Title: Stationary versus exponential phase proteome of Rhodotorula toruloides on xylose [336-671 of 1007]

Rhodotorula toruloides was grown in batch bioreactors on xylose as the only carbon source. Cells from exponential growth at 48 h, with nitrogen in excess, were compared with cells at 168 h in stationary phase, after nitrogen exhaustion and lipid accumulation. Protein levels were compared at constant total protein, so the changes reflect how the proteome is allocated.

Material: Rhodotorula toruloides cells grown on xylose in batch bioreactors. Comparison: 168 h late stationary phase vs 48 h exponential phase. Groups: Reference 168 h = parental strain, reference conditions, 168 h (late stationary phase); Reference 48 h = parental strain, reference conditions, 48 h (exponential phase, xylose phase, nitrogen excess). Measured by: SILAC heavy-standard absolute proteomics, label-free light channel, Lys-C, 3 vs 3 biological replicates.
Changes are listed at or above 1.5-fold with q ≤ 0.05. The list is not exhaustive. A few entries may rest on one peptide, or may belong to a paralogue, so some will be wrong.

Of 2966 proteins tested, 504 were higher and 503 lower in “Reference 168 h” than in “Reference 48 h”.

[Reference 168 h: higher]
Symbol	Description	Fold	Replicates agreeing	q
RHTO_03596	Oxidoreductase,Oxoglutarate/iron-dependent oxygenase family	2.7×	3/3	2e-05
RHTO_00503	Proteophosphoglycan ppg4	2.7×	3/3	0.0002
RHTO_04400	Proteophosphoglycan ppg4	2.7×	3/3	0.0006
RHTO_07977	Cysteine-rich PDZ-binding protein	2.7×	3/3	0.005
RHTO_01286	SWIB complex BAF60b domain-containing protein	2.7×	3/3	0.0005
RHTO_07378	Multifunctional fusion protein	2.6×	3/3	2e-05
RHTO_02944	Ubiquitin carboxyl-terminal hydrolase 48	2.6×	3/3	0.0003
RHTO_00208	Short-chain dehydrogenase/reductase SDR family protein	2.6×	3/3	1e-05
RHTO_03062	Alcohol dehydrogenase	2.6×	3/3	8e-07
RHTO_06480	Rhodocoxin reductase	2.6×	3/3	1e-06
RHTO_04590	DUF2235 family protein	2.6×	3/3	0.004
RHTO_00769	HAD-superfamily hydrolase, subfamily IIB	2.6×	3/3	1e-05
RHTO_03714	von Willebrand factor, type A domain containing protein	2.6×	3/3	0.004
RHTO_01280	Uncharacterized protein	2.6×	3/3	1e-05
RHTO_07503	Polyketide cyclase/dehydrase family protein	2.6×	3/3	2e-06
RHTO_00199	Peptide-methionine (S)-S-oxide reductase	2.5×	3/3	0.0001
RHTO_07252	NADPH:quinone reductase Zn-dependent oxidoreductase	2.5×	3/3	0.04
RHTO_03853	Acyl-CoA-binding protein, ACBP	2.5×	3/3	2e-06
RHTO_05722	DNA-directed RNA polymerase subunit	2.5×	3/3	0.001
RHTO_03328	Nucleosome binding protein (Nhp6a)	2.5×	3/3	2e-06
RHTO_04775	Heat shock protein/chaperonin	2.5×	3/3	1e-06
RHTO_06223	Extracellular matrix protein 14	2.5×	3/3	0.0001
RHTO_00522	Choline dehydrogenase	2.5×	3/3	2e-05
RHTO_08140	Mitochondrial carrier protein	2.5×	3/3	2e-05
RHTO_04288	Uncharacterized protein	2.5×	3/3	0.0002
RHTO_07983	DNA-directed RNA polymerase subunit	2.5×	3/3	0.0002
RHTO_01858	Translation machinery associated TMA7	2.5×	3/3	9e-05
RHTO_04431	Protein of histidine phosphatase superfamily, clade-2	2.4×	3/3	2e-05
RHTO_05386	Protein phosphatase	2.4×	3/3	1e-05
RHTO_05770	Usp (Universal stress protein) family protein	2.4×	2/2	0.0002
RHTO_05817	Thioredoxin Trp26 family protein	2.4×	3/3	0.0009
RHTO_00613	Alpha-mannosidase, glycoside hydrolase family 38 protein	2.4×	3/3	9e-06
RHTO_00673	Glutamine synthetase	2.4×	3/3	3e-05
RHTO_08169	Moybdenum cofactor oxidoreductase	2.4×	3/3	0.0004
RHTO_04262	DNA-directed RNA polymerase subunit	2.4×	3/3	0.0007
RHTO_01981	Histone H4	2.4×	3/3	6e-06
RHTO_04656	Serine/threonine protein kinase	2.4×	3/3	5e-06
RHTO_05351	F-box domain-containing protein	2.4×	3/3	0.008
RHTO_05221	Glutathione S-transferase	2.4×	3/3	0.0001
RHTO_07480	Phosphoenolpyruvate carboxykinase (ATP)	2.3×	3/3	2e-05
RHTO_04933	Thioredoxin-like fold domain protein	2.3×	3/3	2e-06
RHTO_06583	Uncharacterized protein	2.3×	3/3	0.0007
RHTO_00418	DNA-directed RNA polymerase subunit	2.3×	3/3	0.0001
RHTO_05228	SCP2 sterol-binding domain containing protein	2.3×	3/3	1e-06
RHTO_00781	Cytochrome b5	2.3×	3/3	3e-06
RHTO_07106	Acetyl-CoA hydrolase	2.3×	3/3	3e-06
RHTO_07730	Glucooligosaccharide oxidase	2.3×	3/3	0.004
RHTO_00709	Uncharacterized protein	2.3×	3/3	2e-05
RHTO_08033	Protein YOP1	2.3×	3/3	7e-05
RHTO_04714	Uncharacterized protein	2.3×	3/3	0.007
RHTO_04869	Phenolic acid decarboxylase	2.3×	3/3	0.002
RHTO_00948	Alpha/beta hydrolase, epoxide hydrolase-like protein	2.3×	3/3	0.0005
RHTO_00857	Histone H2B	2.3×	3/3	8e-06
RHTO_02409	Subtilisin-like protease	2.3×	3/3	0.01
RHTO_02774	DEAD/DEAH box type DNA/RNA helicase	2.3×	3/3	0.004
RHTO_02978	Plasma membrane protein	2.3×	3/3	0.0005
RHTO_06336	Tubulin beta chain	2.3×	3/3	2e-06
RHTO_02573	Peptidyl-prolyl cis-trans isomerase	2.3×	3/3	9e-06
RHTO_05350	F-box domain, cyclin-like domain containing protein	2.3×	3/3	4e-06
RHTO_00395	Transcription regulator HTH, APSES-type	2.2×	3/3	0.003
RHTO_04663	Phosphatase activator	2.2×	3/3	5e-05
RHTO_00484	DASH complex subunit ASK1	2.2×	3/3	0.002
RHTO_07734	Histone H2A	2.2×	3/3	4e-06
RHTO_03628	Short-chain dehydrogenase/reductase SDR family protein	2.2×	3/3	0.03
RHTO_01545	Calcium-activated chloride channel family protein	2.2×	3/3	0.001
RHTO_07686	Fatty acid oxygenase PpoA	2.2×	3/3	7e-06
RHTO_06581	Multifunctional beta-oxidation protein	2.2×	3/3	2e-06
RHTO_04595	Proteophosphoglycan ppg1	2.2×	3/3	1e-06
RHTO_03897	Guanine deaminase	2.2×	3/3	0.002
RHTO_04733	Uncharacterized protein	2.2×	2/2	0.02
RHTO_00053	Monooxygenase	2.2×	2/2	0.02
RHTO_07037	ABC-2 type transporter, pleiotropic drug resistance	2.2×	3/3	9e-05
RHTO_06331	Actin cytoskeleton protein	2.2×	3/3	1e-06
RHTO_02888	Uncharacterized protein	2.2×	3/3	4e-06
RHTO_03783	Phosphatidyl-N-methylethanolamine N-methyltransferase	2.2×	3/3	8e-05
RHTO_03864	Amidase family protein	2.2×	3/3	0.01
RHTO_05838	Aldehyde dehydrogenase (NAD)	2.2×	3/3	4e-06
RHTO_02673	Benzyl alcohol dehydrogenase	2.2×	3/3	0.0003
RHTO_03457	von Willebrand factor, type A domain containing protein	2.2×	3/3	2e-06
RHTO_00243	Oxidoreductase,Oxoglutarate/iron-dependent oxygenase family	2.2×	3/3	0.003
RHTO_08027	Acetyl-coenzyme A synthetase	2.2×	3/3	1e-06
RHTO_04355	Glutamate carboxypeptidase II	2.2×	3/3	2e-05
RHTO_03915	ATP citrate synthase	2.2×	3/3	5e-06
RHTO_02679	Uncharacterized protein	2.1×	3/3	0.0002
RHTO_00217	Pyridoxamine 5-phosphate oxidase-like protein	2.1×	3/3	0.0004
RHTO_01203	Metacaspase CasA	2.1×	3/3	0.0002
RHTO_01161	Uncharacterized protein	2.1×	3/3	0.0001
RHTO_03688	DNA-directed RNA polymerase subunit beta	2.1×	3/3	0.0005
RHTO_04520	Ras-related protein Rab-18	2.1×	3/3	0.0001
RHTO_00058	Long-chain acyl-CoA synthetase	2.1×	3/3	1e-05
RHTO_06989	Peptide hydrolase	2.1×	3/3	0.0001
RHTO_00806	Aspartyl-tRNA synthetase	2.1×	3/3	5e-05
RHTO_01338	Profilin	2.1×	3/3	2e-06
RHTO_02092	Nuclear protein	2.1×	3/3	0.01
RHTO_02159	Protein-serine/threonine kinase	2.1×	3/3	0.002
RHTO_00855	Heterokaryon incompatibility Het-C family protein	2.1×	3/3	4e-06
RHTO_02034	Translation Initiation factor eIF-4e-like domain protein	2.1×	3/3	7e-05
RHTO_07349	AB hydrolase-1 domain-containing protein	2.1×	3/3	0.002
RHTO_00852	Autophagy-related protein 11	2.1×	2/2	0.03
RHTO_04974	Cold-shock DNA-binding domain containing protein	2.1×	3/3	0.0005
RHTO_06458	Endoplasmic reticulum protein	2.1×	3/3	1e-05
RHTO_02265	Protein of MTCP1 family	2.1×	3/3	6e-05
RHTO_03046	Fructose-1,6-bisphosphatase I	2.1×	3/3	2e-06
RHTO_04183	Serine/threonine-protein phosphatase 2A activator	2.1×	3/3	9e-06
RHTO_00192	Carboxypeptidase	2.1×	3/3	3e-05
RHTO_06360	Oxysterol-binding protein	2.1×	3/3	0.0005
RHTO_01238	Endophilin-A	2.1×	3/3	0.0002
RHTO_03467	DUF985 and Cupin, RmlC-type domain protein	2×	3/3	0.008
RHTO_00216	H/ACA ribonucleoprotein complex subunit 3	2×	3/3	6e-05
RHTO_07168	Heat shock factor (HSF)-type transcription factor	2×	3/3	0.0006
RHTO_00197	Medium-chain acyl-CoA synthetase	2×	3/3	4e-05
RHTO_04994	Glycoside Hydrolase Family 13 protein	2×	3/3	2e-06
RHTO_01932	DNA-directed RNA polymerase subunit	2×	2/2	0.01
RHTO_07573	4-aminobutyrate aminotransferase / (S)-3-amino-2-methylpropionate transaminase	2×	3/3	2e-05
RHTO_07803	Heat shock protein/chaperonin	2×	3/3	0.0001
RHTO_02512	ADP-ribose pyrophosphatase	2×	3/3	4e-05
RHTO_02662	OHCU_decarbox domain-containing protein	2×	3/3	0.0002
RHTO_05415	Uncharacterized protein	2×	3/3	0.002
RHTO_03444	Gluconate 5-dehydrogenase	2×	3/3	2e-06
RHTO_07025	Trp repressor binding protein	2×	3/3	6e-06
RHTO_05864	Uncharacterized protein	2×	3/3	0.002
RHTO_02766	mRNA cap guanine-N7 methyltransferase	2×	3/3	0.0005
RHTO_08118	Uncharacterized protein	2×	2/2	0.006
RHTO_07939	6-phosphogluconolactonase	2×	3/3	2e-05
RHTO_02108	Protein of uncharacterized protein family UPF0662	2×	3/3	7e-05
RHTO_07118	3-ketoacyl-coA thiolase peroxisomal A	2×	3/3	1e-05
RHTO_05241	Uncharacterized protein	2×	3/3	0.001
RHTO_07013	WD repeat and SOF domain-containing protein 1, WDSOF1	2×	3/3	0.0006
RHTO_03399	Phosphatidylserine decarboxylase	2×	3/3	2e-06
RHTO_02627	Chaperone protein	2×	3/3	6e-05
RHTO_04421	SERF family protein	2×	3/3	2e-06
RHTO_02969	Short-chain dehydrogenase/reductase SDR family protein	2×	3/3	5e-05
RHTO_04135	Arylacetamide deacetylase-like 2	1.9×	3/3	0.0009
RHTO_07486	Thioredoxin	1.9×	3/3	0.03
RHTO_05680	Aldehyde dehydrogenase	1.9×	3/3	2e-05
RHTO_03335	Fps/Fes/Fer/CIP4-like and SAFF domain-containing protein	1.9×	3/3	2e-05
RHTO_04543	Aldehyde dehydrogenase	1.9×	3/3	1e-05
RHTO_01794	Uncharacterized protein	1.9×	3/3	0.002
RHTO_01492	Oxysterol-binding protein	1.9×	3/3	5e-05
RHTO_02277	Protein phosphatase PP2A regulatory subunit B	1.9×	3/3	2e-05
RHTO_05895	Ubiquitin carboxyl-terminal hydrolase	1.9×	3/3	0.0003
RHTO_06338	Oxidoreductase,Oxoglutarate/iron-dependent oxygenase family	1.9×	3/3	0.0006
RHTO_06900	Metallo-beta-lactamase domain containing protein	1.9×	3/3	0.0001
RHTO_01160	NTP_transf_9 domain-containing protein	1.9×	3/3	5e-06
RHTO_06243	Mitotic checkpoint family protein	1.9×	2/2	0.02
RHTO_03913	Monoglyceride lipase, YJU3-like protein	1.9×	3/3	0.0003
RHTO_04965	Translation machinery-associated protein 16	1.9×	3/3	0.0008
RHTO_07718	NAD-specific glutamate dehydrogenase	1.9×	3/3	7e-06
RHTO_04589	Peptide-methionine (R)-S-oxide reductase	1.9×	3/3	1e-05
RHTO_05324	Pirin family protein	1.9×	3/3	0.008
RHTO_01225	Phospholipid binding protein	1.9×	3/3	0.0002
RHTO_05377	Short-chain dehydrogenase/reductase SDR family protein	1.9×	3/3	5e-05
RHTO_00198	ATP-dependent DNA helicase 2 subunit 2	1.9×	3/3	0.003
RHTO_02105	Serine-type peptidase	1.9×	3/3	0.0001
RHTO_04031	Actin regulatory protein	1.9×	3/3	0.001
RHTO_04212	NmrA family transcriptional regulator	1.9×	3/3	9e-06
RHTO_06069	Peptidyl-prolyl cis-trans isomerase	1.9×	3/3	3e-05
RHTO_01608	Fungal specific transcription factor	1.9×	3/3	5e-06
RHTO_00582	Histone chaperone domain CHZ domain protein	1.9×	3/3	0.0002
RHTO_02971	Glycoside hydrolase, family 5	1.9×	3/3	0.0003
RHTO_06407	TEA domain family protein	1.9×	3/3	0.0003
RHTO_05371	Smr domain-containing protein	1.9×	3/3	0.0002
RHTO_07729	Ribonucloprotein	1.9×	3/3	0.0002
RHTO_02497	Hmg20b-like protein	1.9×	3/3	2e-05
RHTO_01547	Ca2+-binding actin-bundling protein	1.9×	3/3	4e-06
RHTO_04350	Long-chain acyl-CoA synthetase	1.9×	3/3	0.0002
RHTO_00300	Peroxisomal 3-ketoacyl-CoA thiolase	1.9×	3/3	9e-05
RHTO_00404	CCR4-NOT transcriptional complex subunit CAF120	1.8×	3/3	4e-05

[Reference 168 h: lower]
Symbol	Name	Fold	Replicates agreeing	q
RHTO_02744	50S ribosomal protein l3	2.3×	3/3	1e-05
RHTO_04491	NADPH:adrenodoxin oxidoreductase, mitochondrial	2.3×	2/2	0.003
RHTO_06477	Leucine-trna ligase	2.3×	3/3	1e-06
RHTO_03406	D-lactaldehyde dehydrogenase	2.3×	3/3	2e-06
RHTO_04330	Thiamine biosynthesis protein Nmt1	2.2×	3/3	0.001
RHTO_03437	Proteophosphoglycan ppg4	2.2×	2/2	0.009
RHTO_05723	Translation protein SH3-like domain protein	2.2×	3/3	0.002
RHTO_02167	Mitochondrial carrier protein	2.2×	3/3	1e-05
RHTO_06521	Proteophosphoglycan ppg4	2.2×	3/3	8e-05
RHTO_06807	Zuotin	2.2×	3/3	1e-06
RHTO_07754	Serine/threonine-protein kinase RIO1	2.2×	3/3	0.0004
RHTO_05712	Beta-1,3-mannanase	2.2×	3/3	4e-05
RHTO_05740	Protein of short-chain dehydrogenase/reductase SDR family	2.2×	3/3	0.008
RHTO_03646	Glycerol-3-phosphate-acyltransferase	2.2×	3/3	0.0004
RHTO_05338	Pumilio RNA binding protein	2.2×	3/3	2e-06
RHTO_05854	Protein of heat shock protein 70 family	2.2×	3/3	2e-05
RHTO_06717	Homoisocitrate dehydrogenase	2.1×	3/3	2e-06
RHTO_02790	DUF250 domain contaning protein	2.1×	3/3	0.0002
RHTO_02911	ATP synthase mitochondrial f1 complex assembly factor 2	2.1×	3/3	7e-05
RHTO_02605	L-lactate dehydrogenase (Cytochrome)	2.1×	3/3	8e-05
RHTO_03556	DNA repair protein rad18	2.1×	3/3	0.004
RHTO_00126	Mitochondrial processing peptidase	2.1×	2/2	0.004
RHTO_05106	Solute carrier family 25 (Mitochondrial carrier)	2.1×	3/3	2e-06
RHTO_02828	mRNA processing-related protein	2.1×	3/3	0.001
RHTO_04045	3-hydroxy-3-methylglutaryl coenzyme A reductase	2.1×	3/3	0.0003
RHTO_06979	Homocitrate synthase	2.1×	3/3	2e-06
RHTO_02886	Cytochrome c oxidase assembly protein COX19	2.1×	3/3	3e-05
RHTO_04481	30S ribosomal protein s10	2.1×	3/3	7e-06
RHTO_06980	Eukaryotic translation initiation factor	2.1×	3/3	0.007
RHTO_07690	Nuclear segregation protein Bfr1	2.1×	3/3	2e-06
RHTO_02754	Translocation protein	2.1×	2/2	0.006
RHTO_03988	Acetolactate synthase small subunit	2.1×	3/3	8e-05
RHTO_06958	Alpha 1,3-glucosidase, glycoside hydrolase family 31 protein	2.1×	3/3	0.0003
RHTO_03521	Glutamate-rich WD repeat containing protein	2.1×	3/3	0.0003
RHTO_03851	CCCH zinc finger DNA binding protein	2.1×	3/3	0.01
RHTO_07374	30S ribosomal protein s13	2.1×	3/3	0.0002
RHTO_07088	Eukaryotic translation initiation factor 3 subunit D	2.1×	3/3	4e-06
RHTO_07462	ATP-dependent rna helicase dbp2	2.1×	3/3	1e-05
RHTO_02564	Multifunctional tryptophan biosynthesis protein	2.1×	3/3	1e-05
RHTO_02988	C-1-tetrahydrofolate synthase	2.1×	3/3	2e-06
RHTO_06352	D-lactate dehydrogenase	2.1×	3/3	2e-05
RHTO_04852	Peptide hydrolase	2.1×	3/3	2e-05
RHTO_04263	Glycosyltransferase family 32 protein	2.1×	2/2	0.003
RHTO_03725	Prefoldin subunit 3	2.1×	3/3	0.0003
RHTO_06483	Mitochondrial carrier protein	2.1×	3/3	0.001
RHTO_06704	60S ribosomal protein mitochondrial	2×	3/3	0.006
RHTO_06882	Nam9 protein, mitochondrial	2×	3/3	2e-05
RHTO_01306	Gamma-glutamylcyclotransferase	2×	3/3	0.004
RHTO_07284	Cation-transporting ATPase	2×	3/3	7e-05
TIF32	Eukaryotic translation initiation factor 3 subunit A	2×	3/3	2e-06
RHTO_05194	Importin beta-4 subunit	2×	3/3	2e-05
RHTO_05841	60S ribosomal export protein NMD3	2×	2/2	0.04
RHTO_05622	RBR-type E3 ubiquitin transferase	2×	2/2	0.009
RHTO_01784	3-hydroxyisobutyrate dehydrogenase	2×	3/3	4e-06
RHTO_08138	Peptide chain release factor eRF subunit 1	2×	3/3	2e-05
RHTO_05962	Aryl-alcohol dehydrogenase	2×	3/3	1e-05
RHTO_02590	Farnesyl-diphosphate farnesyltransferase	2×	3/3	1e-05
RHTO_04820	Protein Hgh1	2×	3/3	0.0001
RHTO_04103	1-aminocyclopropane-1-carboxylate synthase	2×	3/3	2e-05
RHTO_00294	Nonsense-mediated mRNA decay protein (Nmd5)	2×	3/3	0.0001
RHTO_06682	RNA helicase	2×	3/3	0.0009
RHTO_00637	Translocation protein SEC62	2×	3/3	0.0002
RHTO_02144	37S ribosomal protein s5	2×	3/3	0.0001
RHTO_06285	Voltage gated chloride channel domain-containing protein	2×	3/3	0.0001
RHTO_05438	Aromatic ring-opening dioxygenase	2×	3/3	7e-05
COQ5	2-methoxy-6-polyprenyl-1,4-benzoquinol methylase, mitochondrial	2×	3/3	0.02
RHTO_03492	E3 SUMO-protein ligase nse2	2×	3/3	0.0004
RHTO_05209	Eukaryotic translation initiation factor 3 subunit H	2×	3/3	9e-06
RHTO_04480	Mitochondrial small subunit ribosomal protein S8	2×	3/3	2e-05
RHTO_02546	Aldo-keto reductase	2×	3/3	0.0001
RHTO_04540	Saccharopine dehydrogenase (NADP+, L-glutamate forming)	2×	3/3	2e-06
RHTO_03663	50S ribosomal protein L10	2×	2/2	0.0005
RHTO_00556	Pyridoxine 4-dehydrogenase	2×	3/3	7e-06
RHTO_04225	Oxoglutarate dehydrogenase (Succinyl-transferring)	2×	3/3	0.0002
RHTO_05006	Pinin/SDK/MemA protein domain containing protein	2×	3/3	0.006
RHTO_03493	Cytochrome oxidase complex assembly protein	2×	3/3	0.0003
RHTO_04644	Fumarylacetoacetate hydrolase family protein	2×	2/2	0.002
RHTO_06113	Cysteine synthase	2×	3/3	3e-06
RHTO_04721	Small subunit ribosomal protein S2	2×	3/3	7e-05
RHTO_00822	Protein of pyridoxal phosphate phosphatase-related family	2×	3/3	0.0002
RHTO_03970	50S ribosomal protein l22	1.9×	3/3	0.0007
RHTO_03068	Rsm24p	1.9×	3/3	2e-05
RHTO_06981	50S ribosomal protein l19	1.9×	3/3	4e-05
RHTO_05896	T-complex protein 1 subunit beta	1.9×	3/3	2e-06
RHTO_04574	Dynein light chain	1.9×	3/3	0.002
RHTO_00185	Globin domain containing protein	1.9×	3/3	7e-06
RHTO_01070	Ribonucleoside-diphosphate reductase subunit M2	1.9×	2/2	0.02
RHTO_07316	Chitin synthase, glycosyltransferase family 2 protein	1.9×	3/3	0.0001
RHTO_04098	Thioesterase family protein	1.9×	3/3	7e-05
RHTO_05756	50S ribosomal protein l17	1.9×	3/3	0.001
RHTO_02470	Mitochondrial chaperone BCS1	1.9×	3/3	0.04
TIF35	Eukaryotic translation initiation factor 3 subunit G	1.9×	3/3	3e-05
RHTO_04149	Uncharacterized protein	1.9×	3/3	0.0001
RHTO_01501	Ubiquitin-activating enzyme E1-like	1.9×	3/3	4e-05
RHTO_04092	Type A von Willebrand factor and ATPase domain containing protein	1.9×	3/3	0.006
RHTO_00496	RIO kinase 2	1.9×	2/2	0.003
RHTO_01494	L-aminoadipate-semialdehyde dehydrogenase	1.9×	3/3	8e-05
RHTO_02776	Calcium-transporting ATPase	1.9×	3/3	5e-05
RHTO_03038	Replication protein A subunit	1.9×	3/3	5e-05
RHTO_06342	54S ribosomal protein l16	1.9×	3/3	5e-05
RHTO_06137	SCP160 protein	1.9×	3/3	7e-06
RHTO_01240	50S ribosomal protein l13	1.9×	3/3	7e-05
RHTO_05266	DnaJ family protein	1.9×	2/2	0.0009
RHTO_04843	Zinc metalloprotease	1.9×	3/3	8e-05
RHTO_03435	Preprotein translocase subunit YidC	1.9×	3/3	0.001
RHTO_00410	50S ribosomal protein l15	1.9×	3/3	0.0005
RHTO_01303	PCI domain containing protein	1.9×	3/3	5e-06
RHTO_06199	Ribosomal protein/NADH dehydrogenase domain-containing protein	1.9×	3/3	6e-05
RHTO_05137	Mitochondrial small subunit ribosomal protein S5e	1.9×	3/3	9e-05
RHTO_07750	ATP phosphoribosyltransferase	1.9×	3/3	3e-05
RHTO_04447	Phenylalanyl-tRNA synthetase alpha chain	1.9×	3/3	7e-05
RHTO_01805	60S ribosomal protein l3	1.9×	3/3	5e-05
RHTO_06288	ABC metal ion transporter, putative	1.9×	3/3	0.0007
RHTO_00230	50S ribosomal protein l27	1.9×	3/3	0.005
RHTO_04247	Serine/arginine repetitive matrix protein 2	1.9×	3/3	0.0005
RHTO_04507	Structural maintenance of chromosomes protein	1.8×	3/3	0.006
RHTO_02689	37S ribosomal protein mrp17	1.8×	3/3	9e-05
RHTO_04641	DUF250 domain containing membrane protein	1.8×	3/3	0.0008
RHTO_01443	Peptide alpha-N-acetyltransferase	1.8×	3/3	2e-05
RHTO_07569	Glutathione S-transferase	1.8×	3/3	0.01
RHTO_03696	Small subunit ribosomal protein S16	1.8×	3/3	0.0002
RHTO_00196	Nucleotide exchange factor SIL1	1.8×	3/3	6e-05
RHTO_00142	Pre-mRNA-splicing factor ATP-dependent RNA helicase PRP16	1.8×	3/3	0.0003
RHTO_00925	Peptidyl-tRNA hydrolase, PTH1 family	1.8×	3/3	0.009
RHTO_03785	Uncharacterized protein	1.8×	3/3	0.0008
RHTO_02395	Mitochondrial ABC transporter ATM	1.8×	3/3	0.007
RHTO_04847	Mitochondrial RNA splicing protein	1.8×	3/3	0.0002
TIF34	Eukaryotic translation initiation factor 3 subunit I	1.8×	3/3	4e-06
RHTO_03322	Protein of heat shock protein Hsp70 family	1.8×	3/3	7e-06
RHTO_00242	Ribosomal protein L9 family protein	1.8×	3/3	4e-05
RHTO_07640	Mitochondrial large subunit ribosomal protein L4	1.8×	3/3	0.0001
RHTO_02569	Heat shock 70kDa protein 1/8	1.8×	3/3	4e-06
RHTO_00152	Threonyl-trna synthetase	1.8×	3/3	4e-06
RHTO_05713	SUMO-activating enzyme subunit 1	1.8×	3/3	0.0001
RHTO_00456	Chitin synthase, glycosyltransferase family 2 protein	1.8×	3/3	0.0004
AIM41	Altered inheritance of mitochondria protein 41	1.8×	3/3	4e-05
RHTO_00955	Ribosome biogenesis large subunit GTPase 1	1.8×	3/3	0.0002
RHTO_00678	L-serine dehydratase	1.8×	3/3	0.003
RHTO_06410	Inorganic phosphate transporter	1.8×	3/3	0.0001
RHTO_01654	Aldehyde Dehydrogenase	1.8×	3/3	0.008
RHTO_07717	Cysteinyl-trna synthetase	1.8×	3/3	0.0002
RHTO_08031	Septin	1.8×	3/3	0.003
RHTO_05280	1,3-beta-glucan synthase, glycosyltransferase family 48 protein	1.8×	3/3	0.003
RHTO_01093	Mitochondrial import inner membrane translocase subunit TIM8	1.8×	3/3	6e-05
RHTO_06787	Glycosyltransferase family 90 protein	1.8×	3/3	0.0008
RHTO_01914	Large subunit ribosomal protein L14	1.8×	3/3	4e-05
RHTO_03508	Ubiquitin-conjugating enzyme E2 O	1.8×	3/3	0.02
GET3		1.8×	3/3	0.0007
RHTO_03200	Mitochondrial import inner membrane translocase subunit TIM54	1.7×	3/3	0.0004
RHTO_06252	Short-chain dehydrogenase/reductase	1.7×	3/3	0.02
RHTO_03384	Mitochondrial tricarboxylate transporter, citrate transporter	1.7×	3/3	0.0006
RHTO_05176	C-3 sterol dehydrogenase	1.7×	3/3	0.0001
RHTO_02654	Putative hydrolases of HD superfamily	1.7×	3/3	0.0002
RHTO_05356	Carboxymethylenebutenolidase	1.7×	3/3	0.0008
PRT1	Eukaryotic translation initiation factor 3 subunit B	1.7×	3/3	2e-05
RHTO_03298	Acetolactate synthase	1.7×	3/3	6e-06
RHTO_04196	Methylenetetrahydrofolate reductase	1.7×	3/3	0.0004
RHTO_03619	Mitochondrial import inner membrane translocase subunit TIM13	1.7×	3/3	0.0004
RHTO_00701	TatD DNase family protein	1.7×	3/3	0.001
RHTO_01405	Calcium binding protein 39	1.7×	3/3	0.0002
RHTO_04588	Mitochondrial import inner membrane translocase subunit TIM44	1.7×	3/3	5e-05
RHTO_01759	50S ribosomal subunit l30	1.7×	3/3	8e-05
RHTO_07665	Glycerol-3-phosphate dehydrogenase	1.7×	3/3	6e-06
RHTO_03464	Uncharacterized protein	1.7×	2/2	0.03
RHTO_04141	Thyroid adenoma-associated protein-like protein	1.7×	3/3	0.0009
RHTO_00125	Small subunit ribosomal protein S17	1.7×	3/3	1e-05
RHTO_07471	Proteophosphoglycan ppg4	1.7×	3/3	0.04
RHTO_05777	Mitochondrial metallopeptidase	1.7×	2/2	0.008